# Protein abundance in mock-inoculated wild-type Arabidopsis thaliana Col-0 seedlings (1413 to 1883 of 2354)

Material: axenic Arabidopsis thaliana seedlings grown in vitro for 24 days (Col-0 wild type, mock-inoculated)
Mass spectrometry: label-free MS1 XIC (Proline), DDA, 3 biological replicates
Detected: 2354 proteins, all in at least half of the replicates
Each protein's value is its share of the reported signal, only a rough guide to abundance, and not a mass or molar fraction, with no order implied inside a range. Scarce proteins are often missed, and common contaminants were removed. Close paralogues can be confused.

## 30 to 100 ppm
Acylamino-acid-releasing enzyme (AARE)
Protein ACTIVITY OF BC1 COMPLEX KINASE 3, chloroplastic (ABC1K3)
ABC transporter B family member 28 (ABCB28)
Protein ABCI7, chloroplastic (ABCI7)
Acyl-CoA-binding domain-containing protein 6 (ACBP6)
Alpha-galactosidase 3 (AGAL3)
Alanine--glyoxylate aminotransferase 2 homolog 1, mitochondrial (AGT2)
Anaerobic nitrite reductase AHB2 (AHB2)
Protein AIG2 B (AIG2B)
Actin-interacting protein 1-2 (AIP1-2)
Aspartokinase 1, chloroplastic (AK1)
Bifunctional aspartokinase/homoserine dehydrogenase 2, chloroplastic (AKHSDH2)
Aldehyde dehydrogenase family 3 member I1, chloroplastic (ALDH3I1)
Peptide chain release factor APG3, chloroplastic (APG3)
Aminopeptidase P2 (APP2)
ADP-ribosylation factor-like protein 8a (ARL8A)
Asparagine synthetase [glutamine-hydrolyzing] 3 (ASN3)
Alpha-soluble NSF attachment protein 2 (ASNAP2)
Protein ASPARTIC PROTEASE IN GUARD CELL 1 (ASPG1)
Lactoylglutathione lyase (At1g08110)
Translation elongation factor EF1A/initiation factor IF2gamma family protein (At1g18070)
LOCATED IN: cell wall, plant-type cell wall (At1g21670)
Alcohol dehydrogenase-like 1 (At1g22430)
Polyketide cyclase/dehydrase and lipid transport superfamily protein (At1g23130)
Leucine-rich repeat (LRR) family protein (At1g33600)
expressed protein localized to the inner membrane of the chloroplast. (At1g42960)
Thioredoxin Y2, chloroplastic (At1g43560)
unknown protein (At1g44920)
Serpin-ZX (At1g47710)
Single hybrid motif superfamily protein (At1g52670)
Dihydrolipoyllysine-residue acetyltransferase component 3 of pyruvate dehydrogenase complex, mitochondrial (At1g54220)
Protein translation factor SUI1 homolog 2 (At1g54290)
Protein of unknown function, DUF538 (At1g56580)
ARM repeat superfamily protein (At1g65220)
phosphoglucomutase, putative / glucose phosphomutase, putative (At1g70820)
Probable phosphoribosylformylglycinamidine synthase, chloroplastic/mitochondrial (At1g74260)
Uncharacterized methyltransferase At1g78140, chloroplastic (At1g78140)
Probable transcriptional regulatory protein At2g25830 (At2g25830)
KH domain-containing protein (At2g25970)
FUNCTIONS IN: molecular_function unknown (At2g30695)
Apoptosis inhibitory protein 5 (API5) (At2g34040)
phosphoribosylaminoimidazole carboxylase, putative / AIR carboxylase, putative (At2g37690)
Phospholipase A1-IIdelta (At2g42690)
Histidine--tRNA ligase, cytoplasmic (At3g02760)
Rubisco methyltransferase family protein (At3g07670)
MD-2-related lipid recognition domain-containing protein / ML domain-containing protein (At3g11780)
GTP-binding family protein (At3g12080)
Aluminium induced protein with YGL and LRDR motifs (At3g15450)
Adenine nucleotide alpha hydrolases-like superfamily protein (At3g17020)
Domain of unknown function (DUF3598) (At3g29185)
Protein of unknown function (DUF1350) (At3g43540)
GroES-like zinc-binding alcohol dehydrogenase family protein (At3g56460)
Carbohydrate-binding-like fold (At3g62360)
Putative lipid-binding protein At4g00165 (At4g00165)
RNA-binding (RRM/RBD/RNP motifs) family protein (At4g09040)
Uncharacterized protein At4g13200, chloroplastic (At4g13200)
3-hydroxyisobutyryl-CoA hydrolase-like protein 3, mitochondrial (At4g13360)
Methionine--tRNA ligase, cytoplasmic (At4g13780)
Uncharacterized protein At4g15545 (At4g15545)
Berberine bridge enzyme-like 21 (At4g20840)
Aspartate--tRNA ligase 1, cytoplasmic (At4g26870)
pfkB-like carbohydrate kinase family protein (At4g28706)
Probable 3-hydroxyisobutyrate dehydrogenase-like 1, mitochondrial (At4g29120)
DNAJ heat shock N-terminal domain-containing protein (At4g39150)
Tautomerase/MIF superfamily protein (At5g01650)
Putative ion channel POLLUX-like 1 (At5g02940)
catalytics (At5g11560)
Auxin-responsive GH3 family protein (At5g13360)
Thioredoxin F2, chloroplastic (At5g16400)
Protein of unknown function, DUF538 (At5g19860)
SOUL heme-binding family protein (At5g20140)
Succinate--CoA ligase [ADP-forming] subunit alpha-2, mitochondrial (At5g23250)
Domain of unknown function (DUF1995) (At5g27560)
Eukaryotic translation initiation factor 3 subunit 7 (eIF-3) (At5g44320)
Rubredoxin-like superfamily protein (At5g51010)
Probable NADH dehydrogenase [ubiquinone] 1 alpha subcomplex subunit 5, mitochondrial (At5g52840)
Thioredoxin superfamily protein (At5g65840)
Protein TAB2 homolog, chloroplastic (ATAB2)
Probable pterin-4-alpha-carbinolamine dehydratase, chloroplastic (ATP1)
Beta-adaptin-like protein B (BETAB-AD)
Beta-D-glucopyranosyl abscisate beta-glucosidase (BGLU18)
Beta-glucosidase 42 (BGLU42)
Binding partner of ACD11 1 (BPA1)
Cinnamyl alcohol dehydrogenase 5 (CAD5)
NADH--cytochrome b5 reductase 1 (CBR1)
Protein COFACTOR ASSEMBLY OF COMPLEX C SUBUNIT B CCB1, chloroplastic (CCB1)
Probable carotenoid cleavage dioxygenase 4, chloroplastic (CCD4)
Probable pectin methylesterase CGR2 (CGR2)
Chlorophyll synthase, chloroplastic (CHLG)
Protein CHLOROPLAST J-LIKE DOMAIN 1, chloroplastic (CJD1)
Calcium-dependent lipid-binding protein (CLB)
Probable calcium-binding protein CML13 (CML13)
10 kDa chaperonin, mitochondrial (CPN10)
Probable carboxylesterase 12 (CXE12)
Cytochrome c1 1, heme protein, mitochondrial (CYC1-1)
Cytochrome c1 2, heme protein, mitochondrial (CYC1-2)
Peptidyl-prolyl cis-trans isomerase CYP19-4 (CYP19-4)
Peptidyl-prolyl cis-trans isomerase CYP28, chloroplastic (CYP28)
Cytochrome P450 97B3, chloroplastic (CYP97B3)
Bifunctional L-3-cyanoalanine synthase/cysteine synthase D2 (CYSD2)
D-amino-acid transaminase, chloroplastic (DAAT)
Bifunctional D-cysteine desulfhydrase/1-aminocyclopropane-1-carboxylate deaminase, mitochondrial (DCD)
Protease Do-like 2, chloroplastic (DEGP2)
Phospho-2-dehydro-3-deoxyheptonate aldolase 1, chloroplastic (DHS1)
4-alpha-glucanotransferase DPE2 (DPE2)
Dynamin-2A (DRP2A)
Dynamin-2B (DRP2B)
Eukaryotic translation initiation factor 5A-1 (ELF5A-1)
Arginine--tRNA ligase, chloroplastic/mitochondrial (EMB1027)
Eukaryotic peptide chain release factor subunit 1-1 (ERF1-1)
Protein EXORDIUM-like 4 (EXL4)
Fatty-acid-binding protein 3, chloroplastic (FAP3)
Peptidyl-prolyl cis-trans isomerase FKBP12 (FKBP12)
Peptidyl-prolyl cis-trans isomerase FKBP15-1 (FKBP15-1)
Fasciclin-like arabinogalactan protein 9 (FLA9)
Protein FLUORESCENT IN BLUE LIGHT, chloroplastic (FLU)
Bifunctional protein FolD 4, chloroplastic (FOLD4)
Glutamate decarboxylase 1 (GAD1)
Gamma carbonic anhydrase 3, mitochondrial (GAMMACA3)
ATPase GET3B (GET3B)
Gamma-glutamyl peptidase 3 (GGP3)
Glycolipid transfer protein 1 (GLTP1)
Monothiol glutaredoxin-S14, chloroplastic (GRXS14)
Glutathione S-transferase T1 (GSTT1)
Glutathione S-transferase Z1 (GSTZ1)
Hevein-like preproprotein (HEL)
Uroporphyrinogen decarboxylase 1, chloroplastic (HEME1)
Hydroxymethylglutaryl-CoA synthase (HMGS)
Heme oxygenase 1, chloroplastic (HO1)
Chloroplastic import inner membrane translocase subunit HP30-1 (HP30-1)
Heat shock 70 kDa protein 17 (HSP70-17)
Translation initiation factor IF3-2, chloroplastic (IF3-2)
Indole glucosinolate O-methyltransferase 4 (IGMT4)
3-ketoacyl-CoA thiolase 5, peroxisomal (KAT5)
K(+) efflux antiporter 2, chloroplastic (KEA2)
Kinesin-like protein KIN-14A (KIN14A)
Kunitz trypsin inhibitor 4 (KTI4)
[Fructose-bisphosphate aldolase]-lysine N-methyltransferase, chloroplastic (LSMT-L)
Monodehydroascorbate reductase 3 (MDAR3)
Methionine S-methyltransferase (MMT1)
MA3 DOMAIN-CONTAINING TRANSLATION REGULATORY FACTOR 3 (MRF3)
GDP-mannose 4,6 dehydratase 2 (MUR1)
NADH dehydrogenase [ubiquinone] iron-sulfur protein 3 (NAD9)
NADP-dependent malic enzyme 4, chloroplastic (NADP-ME4)
NAD(P)H-quinone oxidoreductase subunit I, chloroplastic (ndhI)
NAD(P)H-quinone oxidoreductase subunit U, chloroplastic (ndhU)
Probable nucleolar protein 5-2 (NOP5-2)
Nodulin-related protein 1 (NRP1)
Methionine--tRNA ligase, chloroplastic/mitochondrial (OVA1)
Isoleucine--tRNA ligase, chloroplastic/mitochondrial (OVA2)
Pentatricopeptide repeat-containing protein At4g16390, chloroplastic (P67)
Proteasome subunit alpha type-2-A (PAB1)
Serine/threonine-protein phosphatase 5 (PAPP5)
Proliferating cellular nuclear antigen 1 (PCNA)
Peroxidase 16 (PER16)
Peroxidase 37 (PER37)
Peroxidase 57 (PER57)
ATP-dependent 6-phosphofructokinase 7 (PFK7)
Pyrophosphate--fructose 6-phosphate 1-phosphotransferase subunit alpha 2 (PFP-ALPHA2)
Pyrophosphate--fructose 6-phosphate 1-phosphotransferase subunit beta 2 (PFP-BETA2)
Polygalacturonase inhibitor 2 (PGIP2)
Prohibitin-1, mitochondrial (PHB1)
Protein POST-ILLUMINATION CHLOROPHYLL FLUORESCENCE INCREASE, chloroplastic (PIFI)
Proline iminopeptidase (PIP)
Probable aquaporin PIP2-8 (PIP2-8)
Pyridoxal kinase (PK)
Photosynthetic NDH subunit of subcomplex B 2, chloroplastic (PNSB2)
Photosynthetic NDH subunit of lumenal location 1, chloroplastic (PNSL1)
Photosynthetic NDH subunit of lumenal location 3, chloroplastic (PNSL3)
Soluble inorganic pyrophosphatase 2 (PPA2)
PsbP domain-containing protein 3, chloroplastic (PPD3)
PsbP domain-containing protein 5, chloroplastic (PPD5)
Ribose-phosphate pyrophosphokinase 4 (PRS4)
Mitochondrial uncoupling protein 1 (PUMP1)
Phosphoribosylamine--glycine ligase, chloroplastic (PUR2)
Transcription factor Pur-alpha 1 (PURA1)
Insulin-degrading enzyme-like 1, peroxisomal (PXM16)
Tetratricopeptide repeat domain-containing protein PYG7, chloroplastic (PYG7)
Dihydroorotase, mitochondrial (PYR4)
Aspartate carbamoyltransferase, chloroplastic (PYRB)
Ras-related protein RABG3a (RABG3A)
DNA repair RAD52-like protein 2, chloroplastic (RAD52-2)
Glycine-rich RNA-binding protein 5, mitochondrial (RBG5)
DEAD-box ATP-dependent RNA helicase 38 (RH38)
DEAD-box ATP-dependent RNA helicase 6 (RH6)
Bifunctional riboflavin biosynthesis protein RIBA 1, chloroplastic (RIBA1)
Ribonuclease J (RNJ)
Large ribosomal subunit protein uL23cz/uL23cy (rpl23-A)
Large ribosomal subunit protein bL35c (RPL35)
Large ribosomal subunit protein eL33z (RPL35AB)
Large ribosomal subunit protein eL33y (RPL35AC)
26S proteasome non-ATPase regulatory subunit 13 homolog A (RPN9A)
DNA-directed RNA polymerase subunit alpha (rpoA)
Large ribosomal subunit protein P1w (RPP1A)
Small ribosomal subunit protein uS14c (rps14)
Small ribosomal subunit protein uS14z/uS14y/uS14x (RPS29A)
Stearoyl-[acyl-carrier-protein] 9-desaturase 5, chloroplastic (S-ACP-DES5)
S-adenosylmethionine carrier 1, chloroplastic/mitochondrial (SAMC1)
Subtilisin-like protease SBT1.4 (SBT1.4)
Subtilisin-like protease SBT1.8 (SBT1.8)
Sterol carrier protein 2 (SCP2)
Serine carboxypeptidase-like 8 (SCPL8)
Protein transport protein SEC13 homolog A (SEC13A)
Probable inactive shikimate kinase like 2, chloroplastic (SKL2)
Serine protease SPPA, chloroplastic (SPPA)
UDP-sulfoquinovose synthase, chloroplastic (SQD1)
Protein STRICTOSIDINE SYNTHASE-LIKE 12 (SSL12)
Protein STRICTOSIDINE SYNTHASE-LIKE 9 (SSL9)
S-alkyl-thiohydroximate lyase SUR1 (SUR1)
Cysteine--tRNA ligase, chloroplastic/mitochondrial (SYCO)
Translationally controlled tumor protein 2 (TCTP2)
Protein TRIGALACTOSYLDIACYLGLYCEROL 2, chloroplastic (TGD2)
Eukaryotic translation initiation factor 3 subunit D (TIF3D1)
Transmembrane 9 superfamily member 8 (TMN8)
Transmembrane 9 superfamily member 9 (TMN9)
Translocase of chloroplast 33, chloroplastic (TOC33)
Translocase of chloroplast 34, chloroplastic (TOC34)
Topless-related protein 2 (TPR2)
Valine--tRNA ligase, mitochondrial 1 (TWN2)
U2 small nuclear ribonucleoprotein A' (U2A')
Ubiquitin-conjugating enzyme E2 35 (UBC35)
Ubiquitin C-terminal hydrolase 12 (UBP12)
Cytochrome b-c1 complex subunit Rieske-1, mitochondrial (UCR1-1)
Ubiquitin-conjugating enzyme E2 variant 1D (UEV1D)
Bifunctional UDP-glucose 4-epimerase and UDP-xylose 4-epimerase 1 (UGE1)
UDP-glycosyltransferase 74D1 (UGT74D1)
Villin-4 (VLN4)
Inositol-phosphate phosphatase (VTC4)
Probable xyloglucan endotransglucosylase/hydrolase protein 17 (XTH17)
Ycf3-interacting protein 1, chloroplastic (Y3IP1)
ATP synthase protein YMF19 (YMF19)

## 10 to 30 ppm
4-coumarate--CoA ligase 1 (4CL1)
Calcium-transporting ATPase 4, plasma membrane-type (ACA4)
Actin-depolymerizing factor 4 (ADF4)
AIG2-like protein B (AIG2LB)
Ankyrin repeat domain-containing protein 2B (AKR2B)
Thiol protease aleurain (ALEU)
THO complex subunit 4B (ALY2)
Alpha-amylase 3, chloroplastic (AMY3)
Acireductone dioxygenase 2 (ARD2)
Acireductone dioxygenase 3 (ARD3)
Arginase 1, mitochondrial (ARGAH1)
Asparagine synthetase [glutamine-hydrolyzing] 1 (ASN1)
Pentatricopeptide repeat-containing protein At1g02150 (At1g02150)
Probable methyltransferase PMT8 (At1g04430)
ubiquitin-associated (UBA)/TS-N domain-containing protein (At1g04850)
3-hydroxyisobutyryl-CoA hydrolase-like protein 5 (At1g06550)
RmlC-like cupins superfamily protein (At1g07750)
RNI-like superfamily protein (At1g10510)
Predicted pyridoxal phosphate-dependent enzyme, YBL036C type (At1g11930)
Nucleic acid-binding, OB-fold-like protein (At1g12800)
Inosine-5'-monophosphate dehydrogenase 2 (At1g16350)
unknown protein (At1g18060)
Phosphoenolpyruvate carboxylase family protein (At1g21440)
DPP6 N-terminal domain-like protein (At1g21680)
Probable protein phosphatase 2C 9 (At1g22280)
unknown protein (At1g27020)
GDSL esterase/lipase At1g28600 (At1g28600)
Prolyl oligopeptidase family protein (At1g50380)
Rubredoxin-like superfamily protein (At1g54500)
Beta-ketoacyl-[acyl-carrier-protein] synthase III, chloroplastic (At1g62640)
Zinc-binding dehydrogenase family protein (At1g65560)
Small ribosomal subunit protein cS23z (At1g68590)
ATP-dependent protease La (LON) domain protein (At1g75460)
NADH dehydrogenase [ubiquinone] iron-sulfur protein 8-A, mitochondrial (At1g79010)
Methylthioribose-1-phosphate isomerase (At2g05830)
Pathogenesis-related protein 1 (At2g14610)
Probable receptor-like protein kinase At2g47060 (At2g47060)
Adenine nucleotide alpha hydrolases-like superfamily protein (At2g47710)
Protein of unknown function, DUF538 (At3g07460)
2-oxoglutarate (2OG) and Fe(II)-dependent oxygenase superfamily protein (At3g19010)
NAD(P)-binding Rossmann-fold superfamily protein (At3g20790)
INVOLVED IN: protein processing (At3g44330)
protein tyrosine phosphatases (At3g44620)
HXXXD-type acyl-transferase family protein (At3g50270)
alpha/beta-Hydrolases superfamily protein (At3g51000)
Tetratricopeptide repeat (TPR)-like superfamily protein (At3g53560)
Cystathionine beta-lyase, chloroplastic (At3g57050)
Polyketide cyclase / dehydrase and lipid transport protein (At4g01883)
RmlC-like cupins superfamily protein (At4g10300)
Translation initiation factor IF-1, chloroplastic (At4g11175)
NAD(P)-binding Rossmann-fold superfamily protein (At4g13180)
Survival protein SurE-like phosphatase/nucleotidase (At4g14930)
Large ribosomal subunit protein bL19cz (At4g17560)
cytochrome P450, family 706, subfamily A, polypeptide 1 (At4g22690)
Thylakoid lumenal 17.9 kDa protein, chloroplastic (At4g24930)
FUNCTIONS IN: molecular_function unknown (At4g28740)
S-adenosyl-L-methionine-dependent methyltransferases superfamily protein (At4g29590)
Thioredoxin-like 2-2, chloroplastic (At4g29670)
GDSL esterase/lipase At4g30140 (At4g30140)
FGGY family of carbohydrate kinase (At4g30310)
NAD(P)-binding Rossmann-fold superfamily protein (At4g33360)
Probable ribosome-binding factor A, chloroplastic (At4g34730)
Pantothenate kinase (At4g35360)
Acetamidase/Formamidase family protein (At4g37550)
Acetamidase/Formamidase family protein (At4g37560)
unknown protein (At5g02160)
Uncharacterized aarF domain-containing protein kinase At5g05200, chloroplastic (At5g05200)
Aluminium induced protein with YGL and LRDR motifs (At5g19140)
Ribosomal protein L7Ae/L30e/S12e/Gadd45 family protein (At5g20160)
LOCATED IN: mitochondrion, chloroplast thylakoid membrane, chloroplast, plastid, chloroplast envelope (At5g23890)
alpha/beta-Hydrolases superfamily protein (At5g38520)
Cysteine--tRNA ligase 2, cytoplasmic (At5g38830)
Probable mitochondrial saccharopine dehydrogenase-like oxidoreductase At5g39410 (At5g39410)
TLD-domain containing nucleolar protein (At5g39590)
Glucan endo-1,3-beta-glucosidase 10 (At5g42100)
Adenylate kinase 2, chloroplastic (At5g47840)
Thylakoid lumenal 15.0 kDa protein 2, chloroplastic (At5g52970)
Probable bifunctional methylthioribulose-1-phosphate dehydratase/enolase-phosphatase E1 (At5g53850)
Glucan endo-1,3-beta-glucosidase 6 (At5g58090)
D-xylose-proton symporter-like 3, chloroplastic (At5g59250)
Aldolase-type TIM barrel family protein (At5g64250)
unknown protein (At5g66090)
Beta-galactosidase 2 (BGAL2)
Beta-galactosidase 5 (BGAL5)
Auxin transport protein BIG (BIG)
Protein BUNDLE SHEATH DEFECTIVE 2, chloroplastic (BSD2)
Signal recognition particle 43 kDa protein, chloroplastic (CAO)
Cinnamoyl-CoA reductase 1 (CCR1)
Basic endochitinase B (CHI-B)
Thioredoxin-like protein CITRX, chloroplastic (CITRX)
Casein kinase II subunit alpha-2 (CKA2)
Chloride channel protein CLC-a (CLC-A)
Protein CLMP1 (CLMP1)
110 kDa U5 small nuclear ribonucleoprotein component CLO (CLO)
Calmodulin-like protein 12 (CML12)
Dehydrin COR47 (COR47)
Cysteine-rich repeat secretory protein 55 (CRRSP55)
Cyclase-like protein 1 (CYCLASE1)
Cytochrome P450 71B7 (CYP71B7)
Cytochrome P450 84A1 (CYP84A1)
Protein LUTEIN DEFICIENT 5, chloroplastic (CYP97A3)
Cysteine proteinase inhibitor 6 (CYS6)
Bifunctional L-3-cyanoalanine synthase/cysteine synthase D1 (CYSD1)
Cytochrome b5 isoform E (CYTB5-E)
Strigolactone esterase D14 (D14)
DNA damage-binding protein 1a (DDB1A)
Bifunctional cystathionine gamma-lyase/cysteine synthase (DES1)
4-alpha-glucanotransferase DPE1, chloroplastic/amyloplastic (DPE1)
Developmentally-regulated G-protein 1 (DRG1)
Developmentally-regulated G-protein 3 (DRG3)
Dynamin-related protein 3A (DRP3A)
Dynamin-related protein 3B (DRP3B)
Lipid transfer protein EARLI 1 (EARLI1)
YTH domain-containing protein ECT2 (ECT2)
Eukaryotic translation initiation factor 2 subunit alpha (EIF2A)
Leucine--tRNA ligase, chloroplastic/mitochondrial (EMB2369)
Naringenin,2-oxoglutarate 3-dioxygenase (F3H)
Berberine bridge enzyme-like 22 (FAD-OXR)
Omega-6 fatty acid desaturase, chloroplastic (FAD6)
Protein FATTY ACID EXPORT 3, chloroplastic (FAX3)
Ferredoxin-2, chloroplastic (FD2)
Ferritin-3, chloroplastic (FER3)
Peptidyl-prolyl cis-trans isomerase FKBP15-2 (FKBP15-2)
Fasciclin-like arabinogalactan protein 1 (FLA1)
Clustered mitochondria protein (FMT)
Farnesyl pyrophosphate synthase 1, mitochondrial (FPS1)
Superoxide dismutase [Fe] 2, chloroplastic (FSD2)
Superoxide dismutase [Fe] 3, chloroplastic (FSD3)
Glucose-6-phosphate 1-dehydrogenase 3, chloroplastic (G6PD3)
Glycerophosphodiester phosphodiesterase GDPDL4 (GDPDL4)
ATPase GET3D, chloroplastic (GET3D)
Heterodimeric geranylgeranyl pyrophosphate synthase large subunit 1, chloroplastic (GGPPS1)
Glycerol kinase (GLPK)
Glutamyl-tRNA reductase-binding protein, chloroplastic (GLUTRBP)
Glycerol-3-phosphate 2-O-acyltransferase 4 (GPAT4)
Glycine-rich protein 3 short isoform (GRP3S)
Glutaredoxin-C5, chloroplastic (GRXC5)
Guanosine deaminase (GSDA)
Glutathione S-transferase U16 (GSTU16)
Glutathione S-transferase U7 (GSTU7)
Beta-hexosaminidase 1 (HEXO1)
Non-canonical heme oxygenase HOZ, chloroplastic (HOZ)
Chloroplastic import inner membrane translocase subunit HP30-2 (HP30-2)
Phosphatase IMPL1, chloroplastic (IMPL1)
Alkaline/neutral invertase E, chloroplastic (INVE)
DExH-box ATP-dependent RNA helicase DExH15 chloroplastic (ISE2)
2-C-methyl-D-erythritol 4-phosphate cytidylyltransferase, chloroplastic (ISPD)
4-diphosphocytidyl-2-C-methyl-D-erythritol kinase, chloroplastic (ISPE)
Jacalin-related lectin 33 (JAL33)
Very-long-chain 3-oxoacyl-CoA reductase 1 (KCR1)
La protein 1 (LA1)
Long chain acyl-CoA synthetase 9, chloroplastic (LACS9)
Light-harvesting complex-like protein 3 isotype 2, chloroplastic (LIL3.2)
Protein mago nashi homolog (MAGO)
Monodehydroascorbate reductase 4, peroxisomal (MDAR4)
1,4-dihydroxy-2-naphthoyl-CoA synthase, peroxisomal (MENB)
MLP-like protein 34 (MLP34)
Multiple organellar RNA editing factor 9, chloroplastic (MORF9)
Mitogen-activated protein kinase 11 (MPK11)
Mitogen-activated protein kinase 4 (MPK4)
Peptide methionine sulfoxide reductase B1, chloroplastic (MSRB1)
Peptide methionine sulfoxide reductase B2, chloroplastic (MSRB2)
NAD(P)H-quinone oxidoreductase subunit K, chloroplastic (ndhK)
Vesicle-fusing ATPase (NSF)
Nuclear transport factor 2 (NTF2)
Nudix hydrolase 20, chloroplastic (NUDT20)
Outer envelope pore protein 16-3, chloroplastic/mitochondrial (OEP163)
Outer envelope pore protein 24B, chloroplastic (OEP24B)
Outer envelope pore protein 37, chloroplastic (OEP37)
Light-harvesting complex-like protein OHP1, chloroplastic (OHP1)
Osmotin-like protein OSM34 (OSM34)
OVARIAN TUMOR DOMAIN-containing deubiquitinating enzyme 2 (OTU2)
Lysine--tRNA ligase, chloroplastic/mitochondrial (OVA5)
Serine--tRNA ligase, chloroplastic/mitochondrial (OVA7)
Bifunctional aspartate aminotransferase and glutamate/aspartate-prephenate aminotransferase (PAT)
Patellin-3 (PATL3)
Patellin-4 (PATL4)
Protein disulfide-isomerase 5-2 (PDIL5-2)
Probable pyridoxal 5'-phosphate synthase subunit PDX2 (PDX2)
Peroxidase 27 (PER27)
Peroxidase 31 (PER31)
ATP-dependent 6-phosphofructokinase 1 (PFK1)
ATP-dependent 6-phosphofructokinase 5, chloroplastic (PFK5)
Polygalacturonase inhibitor 1 (PGIP1)
Phenolic glucoside malonyltransferase 1 (PMAT1)
Peroxisomal and mitochondrial division factor 2 (PMD2)
Protein arginine N-methyltransferase 1.5 (PMRT15)
Photosynthetic NDH subunit of subcomplex B 1, chloroplastic (PNSB1)
Photosynthetic NDH subunit of lumenal location 4, chloroplastic (PNSL4)
Serine/threonine-protein phosphatase PP2A-1 catalytic subunit (PP2A1)
Serine/threonine-protein phosphatase PP2A-3 catalytic subunit (PP2A3)
Soluble inorganic pyrophosphatase 3 (PPA3)
Proton pump-interactor 1 (PPI1)
Pyrroline-5-carboxylate reductase (PROC1)
Photosystem I subunit O (PSAO)
Protein-tyrosine-phosphatase PTP1 (PTP1)
Pullulanase 1, chloroplastic (PU1)
Vesicle-associated protein 1-1 (PVA11)
Riboflavin biosynthesis protein PYRD, chloroplastic (PYRD)
Cytochrome b-c1 complex subunit 7-1, mitochondrial (QCR7-1)
Ras-related protein RABF2b (RABF2B)
Probable cysteine protease RD21B (RD21B)
Probable UDP-arabinopyranose mutase 5 (RGP5)
DEAD-box ATP-dependent RNA helicase 8 (RH8)
Protein ROOT HAIR DEFECTIVE 3 (RHD3)
Monofunctional riboflavin biosynthesis protein RIBA 3, chloroplastic (RIBA3)
DNA-directed RNA polymerase subunit beta (rpoB)
DNA-directed RNA polymerase subunit beta'' (rpoC2)
Large ribosomal subunit protein P1y (RPP1C)
Small ribosomal subunit protein uS17c (RPS17)
Small ribosomal subunit protein eS21z (RPS21B)
Serine carboxypeptidase-like 26 (SCPL26)
Succinate dehydrogenase subunit 5, mitochondrial (SDH5)
Probable inactive shikimate kinase like 1, chloroplastic (SKL1)
Cycloartenol-C-24-methyltransferase (SMT1)
Cytosolic sulfotransferase 12 (SOT12)
Protein STRICTOSIDINE SYNTHASE-LIKE 4 (SSL4)
Rhodanese-like domain-containing protein 10 (STR10)
Thiosulfate/3-mercaptopyruvate sulfurtransferase 2 (STR2)
SufE-like protein 1, chloroplastic/mitochondrial (SUFE1)
Thiamine biosynthetic bifunctional enzyme TH1, chloroplastic (TH1)
Probable low-specificity L-threonine aldolase 2 (THA2)
Protein TIC 20-II, chloroplastic (TIC20-II)
Eukaryotic translation initiation factor 3 subunit K (TIF3K1)
Transportin-1 (TRN1)
Tryptophan synthase alpha chain, chloroplastic (TSA1)
Ubiquitin C-terminal hydrolase 13 (UBP13)
Ubiquitin carboxyl-terminal hydrolase 6 (UBP6)
Flavonol-3-O-rhamnosyltransferase (UGT78D1)
Flavonol 3-O-glucosyltransferase (UGT78D2)
UDP-glycosyltransferase 84A3 (UGT84A3)
UDP-glycosyltransferase 85A1 (UGT85A1)
UMP-CMP kinase 3 (UMK3)
E3 ubiquitin-protein ligase UPL2 (UPL2)
Ultraviolet-B receptor UVR8 (UVR8)
Villin-2 (VLN2)
Vacuolar protein sorting-associated protein 26B (VPS26B)
Vacuolar-sorting receptor 4 (VSR4)
Xylulose kinase 2 (XK2)
VAMP-like protein YKT61 (YKT61)